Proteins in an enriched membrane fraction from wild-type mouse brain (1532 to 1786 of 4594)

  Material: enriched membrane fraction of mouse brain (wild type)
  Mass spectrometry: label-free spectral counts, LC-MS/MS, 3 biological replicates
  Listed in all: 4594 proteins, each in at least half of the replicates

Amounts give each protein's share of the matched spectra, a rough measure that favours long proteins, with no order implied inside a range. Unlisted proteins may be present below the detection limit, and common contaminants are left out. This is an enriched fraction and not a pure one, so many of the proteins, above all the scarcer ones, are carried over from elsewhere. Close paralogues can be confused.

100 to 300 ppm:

| Gene name | Protein name | Usual location |
| --- | --- | --- |
| ABCE1 | ATP-binding cassette sub-family E member 1 | cytoplasm and mitochondrion |
| Abhd10 | Palmitoyl-protein thioesterase ABHD10, mitochondrial | mitochondrion |
| Ablim3 | Actin-binding LIM protein 3 | cytoplasm |
| Acadm | Medium-chain specific acyl-CoA dehydrogenase, mitochondrial | mitochondrion |
| Ache | Acetylcholinesterase | synapse and secreted |
| Aco1 | Cytoplasmic aconitate hydratase | cytoplasm and cytosol |
| Acot13 | Acyl-coenzyme A thioesterase 13 | cytoplasm and cytosol |
| Acsf3 | Malonate--CoA ligase ACSF3, mitochondrial | mitochondrion |
| ACTC1 | Actin, alpha cardiac muscle 1 | cytoplasm and cytoskeleton |
| Adck1 | AarF domain-containing protein kinase 1 | mitochondrion |
| Adcy3 | Adenylate cyclase type 3 | cell membrane and Golgi |
| Adgrb2 | Adhesion G protein-coupled receptor B2 | cell membrane and secreted |
| Agap1 | Arf-GAP with GTPase, ANK repeat and PH domain-containing protein 1 | cytoplasm |
| Ago2 | Protein argonaute-2 | cytoplasm and p-body |
| Aimp1 | Aminoacyl tRNA synthase complex-interacting multifunctional protein 1 | nucleus and cytoplasm |
| Ak4 | Adenylate kinase 4, mitochondrial | mitochondrion |
| Ak5 | Adenylate kinase isoenzyme 5 | cytoplasm |
| Akr1b1 | Aldo-keto reductase family 1 member B1 | cytoplasm |
| Aldh9a1 | 4-trimethylaminobutyraldehyde dehydrogenase | cytoplasm and cytosol |
| Ano8 | Anoctamin-8 | cell membrane |
| Anpep | Aminopeptidase N | cell membrane |
| Anxa7 | Annexin A7 |  |
| Ap1m1 | AP-1 complex subunit mu-1 | Golgi and cytoplasmic vesicle |
| Ap3m2 | AP-3 complex subunit mu-2 | Golgi and cytoplasmic vesicle membrane |
| Appl1 | DCC-interacting protein 13-alpha | early endosome membrane and nucleus |
| ARHGEF9 | Rho guanine nucleotide exchange factor 9 | cytoplasm and postsynaptic density |
| Armc1 | Armadillo repeat-containing protein 1 | cytoplasm and mitochondrion |
| ARPC4 | Actin-related protein 2/3 complex subunit 4 | cytoplasm and cytoskeleton |
| Asrgl1 | Isoaspartyl peptidase/L-asparaginase | cytoplasm |
| Atic | Bifunctional purine biosynthesis protein ATIC | cytoplasm and cytosol |
| Atp6ap1 | V-type proton ATPase subunit S1 | endoplasmic reticulum and cytoplasmic vesicle |
| Atrn | Attractin | cell membrane |
| Bag6 | Large proline-rich protein BAG6 | cytoplasm and cytosol |
| Bcas3 | BCAS3 microtubule associated cell migration factor | nucleus and cytoplasm |
| Cacng2 | Voltage-dependent calcium channel gamma-2 subunit | membrane and synapse |
| Calu | Calumenin | endoplasmic reticulum and Golgi |
| Caprin1 | Caprin-1 | cytoplasm and cytoplasmic ribonucleoprotein granule |
| Carmil1 | F-actin-uncapping protein LRRC16A | cytoplasm and cytoskeleton |
| Ccdc136 | Coiled-coil domain-containing protein 136 | cytoplasmic vesicle and secretory vesicle |
| Ccz1 | Vacuolar fusion protein CCZ1 homolog | lysosome |
| Cd82 | CD82 antigen | cell membrane and cytoplasmic vesicle |
| Cdh11 | Cadherin-11 | cell membrane |
| Cdipt | CDP-diacylglycerol--inositol 3-phosphatidyltransferase | endoplasmic reticulum and cell membrane |
| CELF2 | CUGBP Elav-like family member 2 | nucleus and cytoplasm |
| Chp1 | Calcineurin B homologous protein 1 | nucleus and cytoplasm |
| Clip1 | CAP-Gly domain-containing linker protein 1 | cytoplasm and cytoskeleton |
| Clstn3 | Calsyntenin-3 | postsynaptic cell membrane and endoplasmic reticulum |
| Cnnm2 | Metal transporter CNNM2 | cell membrane |
| Cnnm3 | Metal transporter CNNM3 | cell membrane |
| Cntn3 | Contactin-3 | cell membrane |
| Comt | Catechol O-methyltransferase | cytoplasm and cell membrane |
| Coro1b | Coronin-1B | cytoplasm and cytoskeleton |
| Creld1 | Protein disulfide isomerase Creld1 | membrane |
| Crk | Adapter molecule crk | cytoplasm and cell membrane |
| Crtac1 | Cartilage acidic protein 1 | secreted and extracellular space |
| Crym | Ketimine reductase mu-crystallin | cytoplasm |
| Csde1 | Cold shock domain-containing protein E1 | cytoplasm and stress granule |
| Cttnbp2 | Cortactin-binding protein 2 | cytoplasm and cell cortex |
| CUL1 | Cullin-1 |  |
| Dab2ip | Disabled homolog 2-interacting protein | cytoplasm and cell membrane |
| Dbt | Lipoamide acyltransferase component of branched-chain alpha-keto acid dehydrogenase complex, mitochondrial | mitochondrion |
| Dctn4 | Dynactin subunit 4 | cytoplasm and cytoskeleton |
| Dhrs4 | Dehydrogenase/reductase SDR family member 4 | peroxisome |
| Dhrs7b | Dehydrogenase/reductase SDR family member 7B | endoplasmic reticulum |
| Dmd | Dystrophin | cell membrane and sarcolemma |
| Dmwd | Dystrophia myotonica WD repeat-containing protein | cytoplasm and nucleus |
| Dstn | Destrin |  |
| Dync1i2 | Cytoplasmic dynein 1 intermediate chain 2 | cytoplasm and cytoskeleton |
| Eci1 | Enoyl-CoA delta isomerase 1, mitochondrial | mitochondrion |
| Ehd4 | EH domain-containing protein 4 | early endosome membrane and recycling endosome membrane |
| Eif2s2 | Eukaryotic translation initiation factor 2 subunit 2 | cytoplasm and cytosol |
| EIF4A1 | Eukaryotic initiation factor 4A-I | cytoplasm and perinuclear region |
| Eif4g3 | Eukaryotic translation initiation factor 4 gamma 3 |  |
| Elavl4 | ELAV-like protein 4 | cytoplasm and perikaryon |
| Elmod1 | ELMO domain-containing protein 1 |  |
| Emd | Emerin | nucleus |
| Eml1 | Echinoderm microtubule-associated protein-like 1 | cytoplasm and perinuclear region |
| Erp29 | Endoplasmic reticulum resident protein 29 | endoplasmic reticulum and melanosome |
| Esd | S-formylglutathione hydrolase | cytoplasm and cytoplasmic vesicle |
| ETF1 | Eukaryotic peptide chain release factor subunit 1 | cytoplasm |
| F3 | Tissue factor | membrane |
| Fkbp4 | Peptidyl-prolyl cis-trans isomerase FKBP4 | cytoplasm and cytosol |
| Frrs1l | DOMON domain-containing protein FRRS1L | cell membrane and synapse |
| Gba2 | Non-lysosomal glucosylceramidase | endoplasmic reticulum and Golgi |
| Gfm1 | Elongation factor G, mitochondrial | mitochondrion |
| Gnl1 | Guanine nucleotide-binding protein-like 1 |  |
| Gnpat | Dihydroxyacetone phosphate acyltransferase | peroxisome |
| Golga5 | Golgin subfamily A member 5 | Golgi |
| Gpsm1 | G-protein-signaling modulator 1 | cytoplasm and cytosol |
| Grik2 | Glutamate receptor ionotropic, kainate 2 | cell membrane and postsynaptic cell membrane |
| Grm8 | Metabotropic glutamate receptor 8 | cell membrane |
| Gsk3a | Glycogen synthase kinase-3 alpha |  |
| Hba | Hemoglobin subunit alpha |  |
| Hdhd2 | Haloacid dehalogenase-like hydrolase domain-containing protein 2 |  |
| Hmgcl | Hydroxymethylglutaryl-CoA lyase, mitochondrial | mitochondrion and peroxisome |
| Hnrnpa2b1 | Heterogeneous nuclear ribonucleoproteins A2/B1 | nucleus and nucleoplasm |
| Homer3 | Homer protein homolog 3 | cytoplasm and postsynaptic density |
| Hspe1 | 10 kDa heat shock protein, mitochondrial | mitochondrion |
| IGF1R | Insulin-like growth factor 1 receptor | cell membrane |
| Igf2r | Cation-independent mannose-6-phosphate receptor | Golgi and endosome membrane |
| Iglon5 | IgLON family member 5 | secreted |
| Inf2 | Inverted formin-2 | cytoplasm and perinuclear region |
| Islr2 | Immunoglobulin superfamily containing leucine-rich repeat protein 2 | cell membrane |
| Isoc2a | Isochorismatase domain-containing protein 2A | cytoplasm and nucleus |
| Itfg1 | T-cell immunomodulatory protein | secreted and membrane |
| Itgb1 | Integrin beta-1 | cell membrane and cell projection |
| Itpka | Inositol-trisphosphate 3-kinase A | cytoplasm and cytoskeleton |
| Itsn2 | Intersectin-2 | cytoplasm |
| Kars1 | Lysine--tRNA ligase | cytoplasm and cytosol |
| Kbtbd11 | Kelch repeat and BTB domain-containing protein 11 |  |
| Kcnab1 | Voltage-gated potassium channel subunit beta-1 | cytoplasm and membrane |
| Lamtor1 | Ragulator complex protein LAMTOR1 | lysosome and late endosome membrane |
| Lars1 | Leucine--tRNA ligase, cytoplasmic | cytoplasm |
| LASP1 | LIM and SH3 domain protein 1 | cytoplasm and cell cortex |
| Letmd1 | LETM1 domain-containing protein 1 | mitochondrion and nucleus |
| Lgi2 | Leucine-rich repeat LGI family member 2 | secreted |
| Lrfn1 | Leucine-rich repeat and fibronectin type III domain-containing protein 1 | membrane and synapse |
| Lrrc47 | Leucine-rich repeat-containing protein 47 |  |
| Lta4h | Leukotriene A-4 hydrolase | cytoplasm |
| Lzts1 | Leucine zipper putative tumor suppressor 1 | cytoplasm and cell membrane |
| Man2a2 | Alpha-mannosidase 2x | Golgi |
| Map7d1 | MAP7 domain-containing protein 1 | cytoplasm and cytoskeleton |
| Mapk10 | Mitogen-activated protein kinase 10 | cytoplasm and membrane |
| Mboat7 | Membrane-bound acylglycerophosphatidylinositol O-acyltransferase MBOAT7 | endoplasmic reticulum |
| Mlycd | Malonyl-CoA decarboxylase, mitochondrial | cytoplasm and mitochondrion |
| Mmut | Methylmalonyl-CoA mutase, mitochondrial | mitochondrion and cytoplasm |
| Mobp | Myelin-associated oligodendrocyte basic protein | cytoplasm and perinuclear region |
| Mon2 | Protein MON2 homolog | early endosome membrane |
| Mpc1 | Mitochondrial pyruvate carrier 1 | mitochondrion |
| Mras | Ras-related protein M-Ras | cell membrane |
| Mrps27 | Small ribosomal subunit protein mS27 | cytoplasm and mitochondrion |
| Mtco1 | Cytochrome c oxidase subunit 1 | mitochondrion |
| MTMR2 | Phosphatidylinositol-3,5-bisphosphate 3-phosphatase MTMR2 | cytoplasm and early endosome membrane |
| Ncstn | Nicastrin | membrane and cytoplasmic vesicle membrane |
| Ndufa11 | NADH dehydrogenase [ubiquinone] 1 alpha subcomplex subunit 11 | mitochondrion |
| Necab2 | N-terminal EF-hand calcium-binding protein 2 | cytoplasm and cell projection |
| Nif3l1 | NIF3-like protein 1 | cytoplasm and nucleus |
| Nlgn4l | Neuroligin 4-like | cell membrane and postsynaptic cell membrane |
| Numbl | Numb-like protein | cytoplasm |
| Oga | Protein O-GlcNAcase | nucleus and cytoplasm |
| Omp | Olfactory marker protein | cytoplasm |
| Osbp | Oxysterol-binding protein 1 | cytoplasm and cytosol |
| Paics | Bifunctional phosphoribosylaminoimidazole carboxylase/phosphoribosylaminoimidazole succinocarboxamide synthetase |  |
| Pde4d | 3',5'-cyclic-AMP phosphodiesterase 4D | apical cell membrane and cytoplasm |
| Pdk1 | [Pyruvate dehydrogenase (acetyl-transferring)] kinase isozyme 1, mitochondrial | mitochondrion |
| Pdk2 | [Pyruvate dehydrogenase (acetyl-transferring)] kinase isozyme 2, mitochondrial | mitochondrion |
| Pdp1 | [Pyruvate dehydrogenase [acetyl-transferring]]-phosphatase 1, mitochondrial | mitochondrion |
| Pdpk1 | 3-phosphoinositide-dependent protein kinase 1 | cytoplasm and nucleus |
| Pgam5 | Serine/threonine-protein phosphatase PGAM5, mitochondrial | mitochondrion |
| Picalm | Phosphatidylinositol-binding clathrin assembly protein | cell membrane and membrane |
| Pigt | GPI-anchor transamidase component PIGT | endoplasmic reticulum |
| Pld2 | Phospholipase D2 | cell membrane |
| Pmpca | Mitochondrial-processing peptidase subunit alpha | mitochondrion |
| Ppid | Peptidyl-prolyl cis-trans isomerase D | cytoplasm and nucleus |
| Ppp2ca | Serine/threonine-protein phosphatase 2A catalytic subunit alpha isoform | cytoplasm and nucleus |
| Ppp3cb | Serine/threonine-protein phosphatase 2B catalytic subunit beta isoform | cytoplasm |
| PPP6C | Serine/threonine-protein phosphatase 6 catalytic subunit | mitochondrion and cytoplasm |
| Prkag1 | 5'-AMP-activated protein kinase subunit gamma-1 |  |
| Prkar1b | cAMP-dependent protein kinase type I-beta regulatory subunit | cell membrane |
| Prnp | Major prion protein | cell membrane and Golgi |
| Prpsap2 | Phosphoribosyl pyrophosphate synthase-associated protein 2 |  |
| Psap | Prosaposin | secreted and lysosome |
| Psma1 | Proteasome subunit alpha type-1 | cytoplasm and nucleus |
| Psma2 | Proteasome subunit alpha type-2 | cytoplasm and nucleus |
| Psma4 | Proteasome subunit alpha type-4 | cytoplasm and nucleus |
| Psmc4 | 26S proteasome regulatory subunit 6B | cytoplasm and nucleus |
| Psmd11 | 26S proteasome non-ATPase regulatory subunit 11 | nucleus and cytoplasm |
| Psmd7 | 26S proteasome non-ATPase regulatory subunit 7 |  |
| Ptdss1 | Phosphatidylserine synthase 1 | endoplasmic reticulum |
| Ptgfrn | Prostaglandin F2 receptor negative regulator | endoplasmic reticulum and Golgi |
| Ptpa | Serine/threonine-protein phosphatase 2A activator | cytoplasm and nucleus |
| Ptpn23 | Tyrosine-protein phosphatase non-receptor type 23 | nucleus and cytoplasm |
| Ptpn5 | Tyrosine-protein phosphatase non-receptor type 5 | endoplasmic reticulum and cytoplasm |
| Ptpre | Receptor-type tyrosine-protein phosphatase epsilon | cell membrane and cytoplasm |
| Ptprg | Receptor-type tyrosine-protein phosphatase gamma | membrane |
| Rab23 | Ras-related protein Rab-23 | cell membrane and cytoplasm |
| Rab6b | Ras-related protein Rab-6B | Golgi and endoplasmic reticulum |
| Ralgapb | Ral GTPase-activating protein subunit beta |  |
| RAN | GTP-binding nuclear protein Ran | nucleus and cytoplasm |
| Rars1 | Arginine--tRNA ligase, cytoplasmic | cytoplasm and cytosol |
| Rdh11 | Retinol dehydrogenase 11 | endoplasmic reticulum |
| Reep2 | Receptor expression-enhancing protein 2 | membrane |
| Rimbp2 | RIMS-binding protein 2 | cell membrane and synapse |
| Rnh1 | Ribonuclease inhibitor | cytoplasm and nucleus |
| RPL12 | Large ribosomal subunit protein uL11 | cytoplasm |
| Rpl13a | Large ribosomal subunit protein uL13 | cytoplasm |
| Rpl17 | Large ribosomal subunit protein uL22 | cytoplasm |
| RPL23 | Large ribosomal subunit protein uL14 | cytoplasm |
| RPL30 | Large ribosomal subunit protein eL30 | cytoplasm |
| RPL32 | Large ribosomal subunit protein eL32 | cytoplasm |
| RPS11 | Small ribosomal subunit protein uS17 | cytoplasm and nucleus |
| RPS17 | Small ribosomal subunit protein eS17 | cytoplasm and nucleus |
| RPS18 | Small ribosomal subunit protein uS13 | cytoplasm |
| Rps19 | Small ribosomal subunit protein eS19 | cytoplasm and nucleus |
| Rps5 | Small ribosomal subunit protein uS7 | cytoplasm and nucleus |
| RPS6 | Small ribosomal subunit protein eS6 | cytoplasm and nucleus |
| RRAS2 | Ras-related protein R-Ras2 | cell membrane and Golgi |
| Rtn4ip1 | NAD(P)H oxidoreductase RTN4IP1, mitochondrial | mitochondrion |
| RTRAF | RNA transcription, translation and transport factor protein | nucleus and cytoplasm |
| Scarb2 | Lysosome membrane protein 2 | lysosome |
| SEC61A2 | Protein transport protein Sec61 subunit alpha isoform 2 | endoplasmic reticulum |
| Serbp1 | SERPINE1 mRNA-binding protein 1 | cytoplasm and nucleus |
| Serpinb6 | Serpin B6 | cytoplasm |
| Serpinh1 | Serpin H1 | endoplasmic reticulum |
| Sh3kbp1 | SH3 domain-containing kinase-binding protein 1 | cytoplasm and cytoskeleton |
| Shisa6 | Protein shisa-6 | postsynaptic density membrane |
| Sik3 | Serine/threonine-protein kinase SIK3 | cytoplasm |
| SKP1 | S-phase kinase-associated protein 1 |  |
| Slc22a23 | Solute carrier family 22 member 23 | membrane |
| Slc25a1 | Tricarboxylate transport protein, mitochondrial | mitochondrion |
| Slc25a13 | Electrogenic aspartate/glutamate antiporter SLC25A13, mitochondrial | mitochondrion |
| Slc30a1 | Proton-coupled zinc antiporter SLC30A1 | cell membrane and basolateral cell membrane |
| Slc30a3 | Probable proton-coupled zinc antiporter SLC30A3 | cytoplasmic vesicle and secretory vesicle |
| Slc30a9 | Proton-coupled zinc antiporter SLC30A9, mitochondrial | mitochondrion and nucleus |
| Slc39a10 | Zinc transporter ZIP10 | cell membrane and apical cell membrane |
| Slc39a6 | Zinc transporter ZIP6 | cell membrane and cell projection |
| Slc44a2 | Choline transporter-like protein 2 | cell membrane and mitochondrion |
| Slc5a3 | Sodium/myo-inositol cotransporter | apical cell membrane and basolateral cell membrane |
| Slc6a7 | Sodium-dependent proline transporter | synaptic cell membrane |
| Snta1 | Alpha-1-syntrophin | cell membrane and sarcolemma |
| Snx2 | Sorting nexin-2 | early endosome membrane and cell projection |
| Snx5 | Sorting nexin-5 | endosome and early endosome |
| Spg7 | Mitochondrial inner membrane m-AAA protease component paraplegin | mitochondrion |
| Spred1 | Sprouty-related, EVH1 domain-containing protein 1 | cell membrane and membrane |
| Srprb | Signal recognition particle receptor subunit beta | endoplasmic reticulum |
| St13 | Hsc70-interacting protein | cytoplasm |
| Strn3 | Striatin-3 | cytoplasm and membrane |
| Stub1 | E3 ubiquitin-protein ligase CHIP | cytoplasm and nucleus |
| Tars2 | Threonine--tRNA ligase, mitochondrial | mitochondrion |
| Tex2 | Testis-expressed protein 2 | endoplasmic reticulum and nucleus |
| Tm9sf4 | Transmembrane 9 superfamily member 4 | membrane and Golgi |
| Tmem132e | Transmembrane protein 132E | membrane |
| Tmem33 | Transmembrane protein 33 | endoplasmic reticulum and melanosome |
| Tmem63b | Mechanosensitive cation channel TMEM63B | cell membrane and endoplasmic reticulum |
| Tmod1 | Tropomodulin-1 | cytoplasm and cytoskeleton |
| Tomm34 | Mitochondrial import receptor subunit TOM34 | cytoplasm and mitochondrion |
| Tomm40l | Mitochondrial import receptor subunit TOM40B | mitochondrion |
| Tprg1l | Tumor protein p63-regulated gene 1-like protein | cytoplasmic vesicle and secretory vesicle |
| Trhde | Thyrotropin-releasing hormone-degrading ectoenzyme | membrane |
| Tsc2 | Tuberin | lysosome and cytoplasm |
| Tst | Thiosulfate sulfurtransferase | mitochondrion |
| TUBG1 | Tubulin gamma-1 chain | cytoplasm and cytoskeleton |
| Twf1 | Twinfilin-1 | cytoplasm and cytoskeleton |
| Ugt8 | 2-hydroxyacylsphingosine 1-beta-galactosyltransferase | membrane and endoplasmic reticulum |
| Unc5a | Netrin receptor UNC5A | cell membrane and membrane raft |
| Usp14 | Ubiquitin carboxyl-terminal hydrolase 14 | cytoplasm and cell membrane |
| Usp46 | Ubiquitin carboxyl-terminal hydrolase 46 | cytoplasm |
| Usp7 | Ubiquitin carboxyl-terminal hydrolase 7 | nucleus and cytoplasm |
| Vgf | Neurosecretory protein VGF | secreted and cytoplasmic vesicle |
| Vps16 | Vacuolar protein sorting-associated protein 16 homolog | late endosome membrane and lysosome |
| Vps33a | Vacuolar protein sorting-associated protein 33A | cytoplasmic vesicle and late endosome membrane |
| Vps33b | Vacuolar protein sorting-associated protein 33B | late endosome membrane and lysosome |
| Vps39 | Vam6/Vps39-like protein | cytoplasm and lysosome |
| Wdr13 | WD repeat-containing protein 13 | nucleus |
| XPO1 | Exportin-1 | cytoplasm and nucleus |